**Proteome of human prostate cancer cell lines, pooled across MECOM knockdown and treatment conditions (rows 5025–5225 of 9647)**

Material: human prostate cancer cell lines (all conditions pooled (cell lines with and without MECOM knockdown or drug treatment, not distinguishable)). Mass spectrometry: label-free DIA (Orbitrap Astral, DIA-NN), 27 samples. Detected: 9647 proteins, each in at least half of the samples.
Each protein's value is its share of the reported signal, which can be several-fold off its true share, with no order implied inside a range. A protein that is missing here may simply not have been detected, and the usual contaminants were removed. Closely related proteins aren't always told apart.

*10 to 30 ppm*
gene	name
ADA	Adenosine deaminase
AFTPH	Aftiphilin
AIRIM	AFG2-interacting ribosome maturation factor
AKAP9	A-kinase anchor protein 9
AKR1C2	Aldo-keto reductase family 1 member C2
ALDH1L1	Cytosolic 10-formyltetrahydrofolate dehydrogenase
ALG10	Dol-P-Glc:Glc(2)Man(9)GlcNAc(2)-PP-Dol alpha-1,2-glucosyltransferase
ALG11	GDP-Man:Man(3)GlcNAc(2)-PP-Dol alpha-1,2-mannosyltransferase
ALKBH4	Alpha-ketoglutarate-dependent dioxygenase alkB homolog 4
AMMECR1	Nuclear protein AMMECR1
ANAPC5	Anaphase-promoting complex subunit 5
ARHGAP8	Rho GTPase-activating protein 8
ARHGEF5	Rho guanine nucleotide exchange factor 5
ARID1A	AT-rich interactive domain-containing protein 1A
AS3MT	Arsenite methyltransferase
ASAP2	Arf-GAP with SH3 domain, ANK repeat and PH domain-containing protein 2
ATAT1	Alpha-tubulin N-acetyltransferase 1
ATG101	Autophagy-related protein 101
ATP11C	Phospholipid-transporting ATPase IG
ATP13A3	Polyamine-transporting ATPase 13A3
B3GLCT	Beta-1,3-glucosyltransferase
B4GALT3	Beta-1,4-galactosyltransferase 3
BIN1	Myc box-dependent-interacting protein 1
BLOC1S2	Biogenesis of lysosome-related organelles complex 1 subunit 2
BRPF1	Peregrin
C6orf132	Uncharacterized protein C6orf132
CADPS2	Calcium-dependent secretion activator 2
CCDC117	Coiled-coil domain-containing protein 117
CCDC85C	Coiled-coil domain-containing protein 85C
CCDC93	Coiled-coil domain-containing protein 93
CCDC97	Coiled-coil domain-containing protein 97
CDAN1	Codanin-1
CDC20	Cell division cycle protein 20 homolog
CDK8	Cyclin-dependent kinase 8
CIB1	Calcium and integrin-binding protein 1
COA1	Cytochrome c oxidase assembly factor 1 homolog
COQ7	NADPH-dependent 3-demethoxyubiquinone 3-hydroxylase, mitochondrial
COQ8B	Atypical kinase COQ8B, mitochondrial
CPNE7	Copine-7
CROCC	Rootletin
D2HGDH	D-2-hydroxyglutarate dehydrogenase, mitochondrial
DAAM1	Disheveled-associated activator of morphogenesis 1
DCAF16	DDB1- and CUL4-associated factor 16
DDR1	Epithelial discoidin domain-containing receptor 1
DENND6A	Protein DENND6A
DHX34	Probable ATP-dependent RNA helicase DHX34
DIAPH3	Protein diaphanous homolog 3
DOCK6	Dedicator of cytokinesis protein 6
DPAGT1	UDP-N-acetylglucosamine--dolichyl-phosphate N-acetylglucosaminephosphotransferase
DTNBP1	Dysbindin
DUS1L	tRNA-dihydrouridine(16/17) synthase [NAD(P)(+)]-like
DYM	Dymeclin
EIF2AK4	eIF-2-alpha kinase GCN2
ELF2	ETS-related transcription factor Elf-2
EML3	Echinoderm microtubule-associated protein-like 3
EPHA7	Ephrin type-A receptor 7
EPHB3	Ephrin type-B receptor 3
ESRRA	Steroid hormone receptor ERR1
EXOG	Nuclease EXOG, mitochondrial
FBXL18	F-box/LRR-repeat protein 18
FHIT	Bis(5'-adenosyl)-triphosphatase
FPGS	Folylpolyglutamate synthase, mitochondrial
FRYL	Protein furry homolog-like
FTSJ1	tRNA (cytidine(32)/guanosine(34)-2'-O)-methyltransferase
GDPD1	Lysophospholipase D GDPD1
GGT7	Glutathione hydrolase 7
GMEB1	Glucocorticoid modulatory element-binding protein 1
GOLGA7	Golgin subfamily A member 7
GORASP1	Golgi reassembly-stacking protein 1
GPR89A/GPR89B	Golgi pH regulator A
GPSM1	G-protein-signaling modulator 1
GRPEL2	GrpE protein homolog 2, mitochondrial
GTF2H3	General transcription factor IIH subunit 3
GUCY1A2	Guanylate cyclase soluble subunit alpha-2
GULP1	PTB domain-containing engulfment adapter protein 1
H6PD	GDH/6PGL endoplasmic bifunctional protein
HELZ	Probable helicase with zinc finger domain
HOMER1	Homer protein homolog 1
HPDL	4-hydroxyphenylpyruvate dioxygenase-like protein
HTT	Huntingtin
IFI30	Gamma-interferon-inducible lysosomal thiol reductase
INPP5A	Inositol polyphosphate-5-phosphatase A
ITGA5	Integrin alpha-5
JMJD1C	Probable JmjC domain-containing histone demethylation protein 2C
JPH1	Junctophilin-1
KCNAB3	Voltage-gated potassium channel subunit beta-3
KCTD5	BTB/POZ domain-containing protein KCTD5
KDM4B	Lysine-specific demethylase 4B
KIF1C	Kinesin-like protein KIF1C
LDHD	Probable D-lactate dehydrogenase, mitochondrial
LIN9	Protein lin-9 homolog
LPIN1	Phosphatidate phosphatase LPIN1
LRRC58	Leucine-rich repeat-containing protein 58
MAGEA3	Melanoma-associated antigen 3
MAN1B1	Endoplasmic reticulum mannosyl-oligosaccharide 1,2-alpha-mannosidase
MAPKAP1	Target of rapamycin complex 2 subunit MAPKAP1
MCEE	Methylmalonyl-CoA epimerase, mitochondrial
MED29	Mediator of RNA polymerase II transcription subunit 29
MEST	Mesoderm-specific transcript homolog protein
METAP2	Methionine aminopeptidase 2
MFSD10	Major facilitator superfamily domain-containing protein 10
MICU2	Calcium uptake protein 2, mitochondrial
MIS18BP1	Mis18-binding protein 1
MLST8	Target of rapamycin complex subunit LST8
MOCS2	Molybdopterin synthase catalytic subunit
MORC3	MORC family CW-type zinc finger protein 3
MOXD1	DBH-like monooxygenase protein 1
MTFMT	Methionyl-tRNA formyltransferase, mitochondrial
MYO1E	Unconventional myosin-Ie
NBN	Nibrin
NCOA2	Nuclear receptor coactivator 2
NF1	Neurofibromin
NFRKB	Nuclear factor related to kappa-B-binding protein
NIBAN1	Protein Niban 1
NKX3-1	Homeobox protein Nkx-3.1
NOS3	Nitric oxide synthase 3
NR2F2	COUP transcription factor 2
OLIG1	Oligodendrocyte transcription factor 1
PAN2	PAN2-PAN3 deadenylation complex catalytic subunit PAN2
PAXIP1	PAX-interacting protein 1
PDK2	[Pyruvate dehydrogenase (acetyl-transferring)] kinase isozyme 2, mitochondrial
PDPK1	3-phosphoinositide-dependent protein kinase 1
PDZD8	PDZ domain-containing protein 8
PEX16	Peroxisomal membrane protein PEX16
PEX5	Peroxisomal targeting signal 1 receptor
PKNOX1	Homeobox protein PKNOX1
PODXL2	Podocalyxin-like protein 2
POLR2D	DNA-directed RNA polymerase II subunit RPB4
POM121C	Nuclear envelope pore membrane protein POM 121C
PPP6R1	Serine/threonine-protein phosphatase 6 regulatory subunit 1
PRPF18	Pre-mRNA-splicing factor 18
PRUNE2	Protein prune homolog 2
PTK2B	Protein-tyrosine kinase 2-beta
PTPRA	Receptor-type tyrosine-protein phosphatase alpha
PTS	6-pyruvoyl tetrahydrobiopterin synthase
RAD51C	DNA repair protein RAD51 homolog 3
RALGPS2	Ras-specific guanine nucleotide-releasing factor RalGPS2
RAVER2	Ribonucleoprotein PTB-binding 2
RBKS	Ribokinase
REEP3	Receptor expression-enhancing protein 3
REEP4	Receptor expression-enhancing protein 4
RHBDD1	Rhomboid-related protein 4
RIPK4	Receptor-interacting serine/threonine-protein kinase 4
RMND5A	E3 ubiquitin-protein transferase RMND5A
RNF138	E3 ubiquitin-protein ligase RNF138
RNF213	E3 ubiquitin-protein ligase RNF213
RNF5	E3 ubiquitin-protein ligase RNF5
RPUSD4	Pseudouridylate synthase RPUSD4, mitochondrial
RREB1	Ras-responsive element-binding protein 1
SAMD4B	Protein Smaug homolog 2
SCD5	Stearoyl-CoA desaturase 5
SELENOT	Thioredoxin reductase-like selenoprotein T
SENP1	Sentrin-specific protease 1
SEPSECS	O-phosphoseryl-tRNA(Sec) selenium transferase
SETMAR	Histone-lysine N-methyltransferase SETMAR
SHANK2	SH3 and multiple ankyrin repeat domains protein 2
SIRT3	NAD-dependent protein deacetylase sirtuin-3, mitochondrial
SLC25A21	Mitochondrial 2-oxodicarboxylate carrier
SLC35F6	Solute carrier family 35 member F6
SMAGP	Small cell adhesion glycoprotein
SMARCD3	SWI/SNF-related matrix-associated actin-dependent regulator of chromatin subfamily D member 3
SMCR8	Guanine nucleotide exchange protein SMCR8
SMG6	Telomerase-binding protein EST1A
SMPD1	Sphingomyelin phosphodiesterase
SNX18	Sorting nexin-18
SORBS3	Vinexin
SPAG1	Sperm-associated antigen 1
SPAG5	Sperm-associated antigen 5
SPART	Spartin
SPC25	Kinetochore protein Spc25
SPPL2A	Signal peptide peptidase-like 2A
STAP2	Signal-transducing adaptor protein 2
STAT6	Signal transducer and activator of transcription 6
STK10	Serine/threonine-protein kinase 10
SYTL1	Synaptotagmin-like protein 1
TAF7	Transcription initiation factor TFIID subunit 7
TCF20	Transcription factor 20
TENT4B	Terminal nucleotidyltransferase 4B
TFAP4	Transcription factor AP-4
TMBIM1	Protein lifeguard 3
TMEM177	Transmembrane protein 177
TMEM245	Transmembrane protein 245
TNRC18	Trinucleotide repeat-containing gene 18 protein
TOPBP1	DNA topoisomerase 2-binding protein 1
TRAF6	TNF receptor-associated factor 6
TRAPPC11	Trafficking protein particle complex subunit 11
TRIM59	Tripartite motif-containing protein 59
TRIOBP	TRIO and F-actin-binding protein
TSTD1	Thiosulfate:glutathione sulfurtransferase
TTL	Tubulin--tyrosine ligase
UBA52	Ubiquitin-ribosomal protein eL40 fusion protein
UBAC1	Ubiquitin-associated domain-containing protein 1
UBL7	Ubiquitin-like protein 7
UHRF2	E3 ubiquitin-protein ligase UHRF2
VMA22	Vacuolar ATPase assembly protein VMA22
VRK3	Serine/threonine-protein kinase VRK3
WDR91	WD repeat-containing protein 91
WWP2	NEDD4-like E3 ubiquitin-protein ligase WWP2
ZMYM5	Zinc finger MYM-type protein 5
ZMYND11	Zinc finger MYND domain-containing protein 11
ZNF444	Zinc finger protein 444